Serum proteins in severe COVID-19: second versus first blood sample during hospitalization

Adults hospitalized with COVID-19 and respiratory failure gave serum soon after admission and again about a week later. Serum proteins were measured by label-free data-independent acquisition mass spectrometry. Not every patient was sampled each time: samples were not drawn after death or discharge, so the later sampling includes fewer of the patients who went on to die.

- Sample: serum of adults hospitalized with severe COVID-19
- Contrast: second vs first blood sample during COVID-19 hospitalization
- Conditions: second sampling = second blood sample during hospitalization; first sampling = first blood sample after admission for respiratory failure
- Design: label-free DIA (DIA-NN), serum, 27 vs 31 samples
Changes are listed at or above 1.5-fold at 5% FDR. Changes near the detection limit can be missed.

Of 237 proteins tested, 4 were higher and 3 lower in “second sampling” than in “first sampling”.

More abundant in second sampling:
Gene,Name,Fold change,Same direction in,q
TTR,Transthyretin,1.8-fold,21/27,0.03
SELENOP,Selenoprotein P,1.8-fold,18/22,0.05
SERPINA4,Kallistatin,1.8-fold,19/27,0.05
AFM,Afamin,1.5-fold,23/27,0.05

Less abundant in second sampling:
Gene,Protein,Fold change,Same direction in,q
SAA2,Serum amyloid A-2 protein,4.4-fold,19/23,0.05
SAA1/SAA2,Serum amyloid A-1 protein,2.3-fold,20/27,0.05
CFHR5,Complement factor H-related protein 5,2-fold,10/13,0.05

Serum amyloid A, a major positive acute-phase protein, falls between the samples, while transthyretin, selenoprotein P, kallistatin and afamin, liver proteins that drop during inflammation, rise. This pattern fits a waning acute-phase response. Some of the shift may reflect the later group containing relatively more survivors, who tend to have lower inflammatory markers.